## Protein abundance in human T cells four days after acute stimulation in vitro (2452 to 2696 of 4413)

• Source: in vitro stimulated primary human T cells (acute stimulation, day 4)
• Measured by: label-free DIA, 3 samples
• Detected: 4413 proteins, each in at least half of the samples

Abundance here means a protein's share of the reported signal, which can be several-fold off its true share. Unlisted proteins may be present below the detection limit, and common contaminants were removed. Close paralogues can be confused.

| gene name | protein | abundance (ppm) |
| --- | --- | --- |
| TDP2 | Tyrosyl-DNA phosphodiesterase 2 | 14 |
| ARHGAP15 | Rho GTPase-activating protein 15 | 14 |
| MRPL48 | Large ribosomal subunit protein mL48 | 14 |
| DOCK11 | Dedicator of cytokinesis protein 11 | 14 |
| ANKHD1 | Ankyrin repeat and KH domain-containing protein 1 | 14 |
| AP1G2 | AP-1 complex subunit gamma-like 2 | 14 |
| RASSF5 | Ras association domain-containing protein 5 | 14 |
| SMAP1 | Stromal membrane-associated protein 1 | 14 |
| TBC1D4 | TBC1 domain family member 4 | 14 |
| ALDH3A2 | Aldehyde dehydrogenase family 3 member A2 | 14 |
| TRPV2 | Transient receptor potential cation channel subfamily V member 2 | 14 |
| TXNDC9 | Thioredoxin domain-containing protein 9 | 14 |
| ABCB10 | ATP-binding cassette sub-family B member 10, mitochondrial | 14 |
| PLRG1 | Pleiotropic regulator 1 | 14 |
| PRC1 | Protein regulator of cytokinesis 1 | 14 |
| LIMD1 | LIM domain-containing protein 1 | 14 |
| MRPS21 | Small ribosomal subunit protein bS21m | 14 |
| UTP25 | U3 small nucleolar RNA-associated protein 25 homolog | 14 |
| ISY1 | Pre-mRNA-splicing factor ISY1 homolog | 14 |
| TTC4 | Tetratricopeptide repeat protein 4 | 14 |
| METTL1 | tRNA (guanine-N(7)-)-methyltransferase | 14 |
| HMBS | Porphobilinogen deaminase | 14 |
| GIT2 | ARF GTPase-activating protein GIT2 | 14 |
| ACADSB | Short/branched chain specific acyl-CoA dehydrogenase, mitochondrial | 14 |
| NDUFC2 | NADH dehydrogenase [ubiquinone] 1 subunit C2 | 14 |
| SEMA4A | Semaphorin-4A | 14 |
| GLMN | Glomulin | 14 |
| ATG3 | Ubiquitin-like-conjugating enzyme ATG3 | 14 |
| HEXIM1 | Protein HEXIM1 | 14 |
| MRPL2 | Large ribosomal subunit protein uL2m | 14 |
| CALM1 | Calmodulin-1 | 14 |
| DIP2B | Disco-interacting protein 2 homolog B | 14 |
| GNL2 | Nucleolar GTP-binding protein 2 | 14 |
| BNIP1 | Vesicle transport protein SEC20 | 14 |
| LAG3 | Lymphocyte activation gene 3 protein | 14 |
| HEATR3 | HEAT repeat-containing protein 3 | 14 |
| LGALS3BP | Galectin-3-binding protein | 14 |
| SKIC3 | Superkiller complex protein 3 | 14 |
| HLA-E | HLA class I histocompatibility antigen, alpha chain E | 14 |
| ACTN2 | Alpha-actinin-2 | 14 |
| ASAH1 | Acid ceramidase | 14 |
| AP1S2 | AP-1 complex subunit sigma-2 | 13 |
| ARHGEF18 | Rho guanine nucleotide exchange factor 18 | 13 |
| MOV10 | Helicase MOV-10 | 13 |
| SLC38A2 | Sodium-coupled neutral amino acid symporter 2 | 13 |
| LDLR | Low-density lipoprotein receptor | 13 |
| FAM91A1 | Protein FAM91A1 | 13 |
| JAK1 | Tyrosine-protein kinase JAK1 | 13 |
| SLC1A4 | Neutral amino acid transporter A | 13 |
| DIABLO | Diablo IAP-binding mitochondrial protein | 13 |
| PDHX | Pyruvate dehydrogenase protein X component, mitochondrial | 13 |
| PTBP3 | Polypyrimidine tract-binding protein 3 | 13 |
| ENSA | Alpha-endosulfine | 13 |
| PEX11B | Peroxisomal membrane protein 11B | 13 |
| B2M | Beta-2-microglobulin | 13 |
| GBE1 | 1,4-alpha-glucan-branching enzyme | 13 |
| ERLIN1 | Erlin-1 | 13 |
| TRMT1L | tRNA (guanine(27)-N(2))-dimethyltransferase | 13 |
| LLGL1 | Lethal(2) giant larvae protein homolog 1 | 13 |
| TACO1 | Translational activator of cytochrome c oxidase 1 | 13 |
| ENDOD1 | Endonuclease domain-containing 1 protein | 13 |
| GNE | Bifunctional UDP-N-acetylglucosamine 2-epimerase/N-acetylmannosamine kinase | 13 |
| IPO8 | Importin-8 | 13 |
| USP19 | Ubiquitin carboxyl-terminal hydrolase 19 | 13 |
| PDLIM7 | PDZ and LIM domain protein 7 | 13 |
| ARIH2 | E3 ubiquitin-protein ligase ARIH2 | 13 |
| EIF4E2 | Eukaryotic translation initiation factor 4E type 2 | 13 |
| TOE1 | Target of EGR1 protein 1 | 13 |
| MMUT | Methylmalonyl-CoA mutase, mitochondrial | 13 |
| LTN1 | E3 ubiquitin-protein ligase listerin | 13 |
| UBL4A | Ubiquitin-like protein 4A | 13 |
| APOBEC3C | DNA dC->dU-editing enzyme APOBEC-3C | 13 |
| CCNK | Cyclin-K | 13 |
| MRPL10 | Large ribosomal subunit protein uL10m | 13 |
| GK | Glycerol kinase | 13 |
| TGFB1 | Transforming growth factor beta-1 proprotein | 13 |
| MRPL24 | Large ribosomal subunit protein uL24m | 13 |
| BOD1L1 | Biorientation of chromosomes in cell division protein 1-like 1 | 13 |
| FIP1L1 | Pre-mRNA 3'-end-processing factor FIP1 | 13 |
| SMIM10 | Small integral membrane protein 10 | 13 |
| LSM12 | Protein LSM12 | 13 |
| MARK2 | Serine/threonine-protein kinase MARK2 | 13 |
| GTF3C1 | General transcription factor 3C polypeptide 1 | 13 |
| HNRNPLL | Heterogeneous nuclear ribonucleoprotein L-like | 13 |
| WDR44 | WD repeat-containing protein 44 | 13 |
| WAPL | Wings apart-like protein homolog | 13 |
| TTI1 | TELO2-interacting protein 1 homolog | 13 |
| QKI | KH domain-containing RNA-binding protein QKI | 13 |
| DDX41 | Probable ATP-dependent RNA helicase DDX41 | 13 |
| YJU2 | Splicing factor YJU2 | 13 |
| ATL2 | Atlastin-2 | 13 |
| RIPK1 | Receptor-interacting serine/threonine-protein kinase 1 | 13 |
| ALG5 | Dolichyl-phosphate beta-glucosyltransferase | 13 |
| PRKAA1 | 5'-AMP-activated protein kinase catalytic subunit alpha-1 | 13 |
| SPCS1 | Signal peptidase complex subunit 1 | 13 |
| SUMF2 | Inactive C-alpha-formylglycine-generating enzyme 2 | 13 |
| NMI | N-myc-interactor | 13 |
| MCAT | Malonyl-CoA-acyl carrier protein transacylase, mitochondrial | 13 |
| STX6 | Syntaxin-6 | 13 |
| TUBB3 | Tubulin beta-3 chain | 13 |
| MGST3 | Glutathione S-transferase 3, mitochondrial | 13 |
| SMPD4 | Sphingomyelin phosphodiesterase 4 | 13 |
| LRSAM1 | E3 ubiquitin-protein ligase LRSAM1 | 13 |
| SLC25A32 | Solute carrier family 25 member 32 | 13 |
| TOP1MT | DNA topoisomerase I, mitochondrial | 12 |
| WDR6 | tRNA (34-2'-O)-methyltransferase regulator WDR6 | 12 |
| TRIR | Telomerase RNA component interacting RNase | 12 |
| DLGAP5 | Disks large-associated protein 5 | 12 |
| KRR1 | KRR1 small subunit processome component homolog | 12 |
| MRM1 | rRNA methyltransferase 1, mitochondrial | 12 |
| MICOS13 | MICOS complex subunit MIC13 | 12 |
| SEC62 | Translocation protein SEC62 | 12 |
| NUP43 | Nucleoporin Nup43 | 12 |
| CGGBP1 | CGG triplet repeat-binding protein 1 | 12 |
| SCFD2 | Sec1 family domain-containing protein 2 | 12 |
| PPP2R5E | Serine/threonine-protein phosphatase 2A 56 kDa regulatory subunit epsilon isoform | 12 |
| TRA | T cell receptor alpha chain MC.7.G5 | 12 |
| STX18 | Syntaxin-18 | 12 |
| SUMO1 | Small ubiquitin-related modifier 1 | 12 |
| SYNE2 | Nesprin-2 | 12 |
| METTL3 | N(6)-adenosine-methyltransferase catalytic subunit METTL3 | 12 |
| DCTD | Deoxycytidylate deaminase | 12 |
| ATP5MJ | ATP synthase F(0) complex subunit j, mitochondrial | 12 |
| H2AC11 | Histone H2A type 1 | 12 |
| CENPH | Centromere protein H | 12 |
| ASF1B | Histone chaperone ASF1B | 12 |
| TUBGCP3 | Gamma-tubulin complex component 3 | 12 |
| CD247 | T-cell surface glycoprotein CD3 zeta chain | 12 |
| DNAJB12 | DnaJ homolog subfamily B member 12 | 12 |
| AHCTF1 | Protein ELYS | 12 |
| OXSM | 3-oxoacyl-[acyl-carrier-protein] synthase, mitochondrial | 12 |
| CYB5B | Cytochrome b5 type B | 12 |
| FBXO7 | F-box only protein 7 | 12 |
| TTC9C | Tetratricopeptide repeat protein 9C | 12 |
| BCL2L1 | Bcl-2-like protein 1 | 12 |
| DPH5 | Diphthine methyl ester synthase | 12 |
| DICER1 | Endoribonuclease Dicer | 12 |
| CDK7 | Cyclin-dependent kinase 7 | 12 |
| PUM3 | Pumilio homolog 3 | 12 |
| LYRM7 | Complex III assembly factor LYRM7 | 12 |
| MRPL39 | Large ribosomal subunit protein mL39 | 12 |
| METTL13 | eEF1A lysine and N-terminal methyltransferase | 12 |
| PRKCQ | Protein kinase C theta type | 12 |
| UAP1L1 | UDP-N-acetylhexosamine pyrophosphorylase-like protein 1 | 12 |
| UAP1 | UDP-N-acetylhexosamine pyrophosphorylase | 12 |
| MB21D2 | Nucleotidyltransferase MB21D2 | 12 |
| MRPS35 | Small ribosomal subunit protein mS35 | 12 |
| GOLGA2 | Golgin subfamily A member 2 | 12 |
| TYMP | Thymidine phosphorylase | 12 |
| JAK3 | Tyrosine-protein kinase JAK3 | 12 |
| TMED2 | Transmembrane emp24 domain-containing protein 2 | 12 |
| ABCB1 | ATP-dependent translocase ABCB1 | 12 |
| ADA | Adenosine deaminase | 12 |
| SFXN2 | Sideroflexin-2 | 12 |
| TEP1 | Telomerase protein component 1 | 12 |
| ANKRD17 | Ankyrin repeat domain-containing protein 17 | 11 |
| RRP1 | Ribosomal RNA processing protein 1 homolog A | 11 |
| RIOK2 | Serine/threonine-protein kinase RIO2 | 11 |
| GSTM3 | Glutathione S-transferase Mu 3 | 11 |
| BTAF1 | TATA-binding protein-associated factor 172 | 11 |
| EGLN1 | Egl nine homolog 1 | 11 |
| KRT19 | Keratin, type I cytoskeletal 19 | 11 |
| RAB33A | Ras-related protein Rab-33A | 11 |
| ASH2L | Set1/Ash2 histone methyltransferase complex subunit ASH2 | 11 |
| PDCD6 | Programmed cell death protein 6 | 11 |
| TAB1 | TGF-beta-activated kinase 1 and MAP3K7-binding protein 1 | 11 |
| KDM3A | Lysine-specific demethylase 3A | 11 |
| NCDN | Neurochondrin | 11 |
| NEK7 | Serine/threonine-protein kinase Nek7 | 11 |
| PUS3 | tRNA pseudouridine(38/39) synthase | 11 |
| TRUB1 | Pseudouridylate synthase TRUB1 | 11 |
| TYK2 | Non-receptor tyrosine-protein kinase TYK2 | 11 |
| TMCO1 | Calcium load-activated calcium channel | 11 |
| RNASEH2B | Ribonuclease H2 subunit B | 11 |
| PATL1 | Protein PAT1 homolog 1 | 11 |
| CMTR1 | Cap-specific mRNA (nucleoside-2'-O-)-methyltransferase 1 | 11 |
| KCTD12 | BTB/POZ domain-containing protein KCTD12 | 11 |
| PTBP2 | Polypyrimidine tract-binding protein 2 | 11 |
| TMEM160 | Transmembrane protein 160 | 11 |
| MAIP1 | m-AAA protease-interacting protein 1, mitochondrial | 11 |
| SLBP | Histone RNA hairpin-binding protein | 11 |
| NCSTN | Nicastrin | 11 |
| EXOSC2 | Exosome complex component RRP4 | 11 |
| NUDCD2 | NudC domain-containing protein 2 | 11 |
| GOLGB1 | Golgin subfamily B member 1 | 11 |
| NFATC2IP | NFATC2-interacting protein | 11 |
| CHD8 | Chromodomain-helicase-DNA-binding protein 8 | 11 |
| HTRA2 | Serine protease HTRA2, mitochondrial | 11 |
| SCO2 | Protein SCO2 homolog, mitochondrial | 11 |
| RMDN3 | Regulator of microtubule dynamics protein 3 | 11 |
| PTGES2 | Prostaglandin E synthase 2 | 11 |
| ZC3HC1 | Zinc finger C3HC-type protein 1 | 11 |
| JUP | Junction plakoglobin | 11 |
| DNM1 | Dynamin-1 | 11 |
| SH3BGRL | Adapter SH3BGRL | 11 |
| P3H1 | Prolyl 3-hydroxylase 1 | 11 |
| AGAP2 | Arf-GAP with GTPase, ANK repeat and PH domain-containing protein 2 | 11 |
| NOP14 | Nucleolar protein 14 | 11 |
| YY1 | Transcriptional repressor protein YY1 | 11 |
| FOCAD | Focadhesin | 11 |
| BIN2 | Bridging integrator 2 | 11 |
| PALM2AKAP2 | PALM2-AKAP2 fusion protein | 11 |
| INPP4A | Inositol polyphosphate-4-phosphatase type I A | 11 |
| SIPA1 | Signal-induced proliferation-associated protein 1 | 11 |
| LLPH | Protein LLP homolog | 11 |
| FDXR | NADPH:adrenodoxin oxidoreductase, mitochondrial | 11 |
| NDC80 | Kinetochore protein NDC80 homolog | 11 |
| GTF3C3 | General transcription factor 3C polypeptide 3 | 11 |
| SREK1 | Splicing regulatory glutamine/lysine-rich protein 1 | 11 |
| PPIL1 | Peptidyl-prolyl cis-trans isomerase-like 1 | 11 |
| SCLY | Selenocysteine lyase | 11 |
| MYO1C | Unconventional myosin-Ic | 11 |
| MRPL4 | Large ribosomal subunit protein uL4m | 11 |
| VPS28 | Vacuolar protein sorting-associated protein 28 homolog | 11 |
| NDUFA12 | NADH dehydrogenase [ubiquinone] 1 alpha subcomplex subunit 12 | 11 |
| SERPING1 | Plasma protease C1 inhibitor | 11 |
| EML3 | Echinoderm microtubule-associated protein-like 3 | 11 |
| ZWILCH | Protein zwilch homolog | 11 |
| TBC1D22A | TBC1 domain family member 22A | 11 |
| RHOC | Rho-related GTP-binding protein RhoC | 10 |
| PCBP3 | Poly(rC)-binding protein 3 | 10 |
| ALKBH3 | Alpha-ketoglutarate-dependent dioxygenase alkB homolog 3 | 10 |
| BHLHE40 | Class E basic helix-loop-helix protein 40 | 10 |
| MNAT1 | CDK-activating kinase assembly factor MAT1 | 10 |
| MICAL1 | [F-actin]-monooxygenase MICAL1 | 10 |
| CKAP4 | Cytoskeleton-associated protein 4 | 10 |
| NPTN | Neuroplastin | 10 |
| LEMD3 | Inner nuclear membrane protein Man1 | 10 |
| PINX1 | PIN2/TERF1-interacting telomerase inhibitor 1 | 10 |
| STAT2 | Signal transducer and activator of transcription 2 | 10 |
| TBPL1 | TATA box-binding protein-like 1 | 10 |
| SASH3 | SAM and SH3 domain-containing protein 3 | 10 |
| GRK6 | G protein-coupled receptor kinase 6 | 10 |
| LCMT1 | Leucine carboxyl methyltransferase 1 | 10 |
| PDCL | Phosducin-like protein | 10 |
| SMARCC1 | SWI/SNF complex subunit SMARCC1 | 10 |
| NDRG1 | Protein NDRG1 | 10 |
| ERCC3 | General transcription and DNA repair factor IIH helicase/translocase subunit XPB | 10 |
| FLYWCH2 | FLYWCH family member 2 | 10 |
| RCC1L | RCC1-like G exchanging factor-like protein | 10 |
| THEM6 | Protein THEM6 | 10 |
| HDHD5 | Haloacid dehalogenase-like hydrolase domain-containing 5 | 10 |
| PPIP5K2 | Inositol hexakisphosphate and diphosphoinositol-pentakisphosphate kinase 2 | 10 |
| ARFGAP1 | ADP-ribosylation factor GTPase-activating protein 1 | 10 |
| DOCK5 | Dedicator of cytokinesis protein 5 | 10 |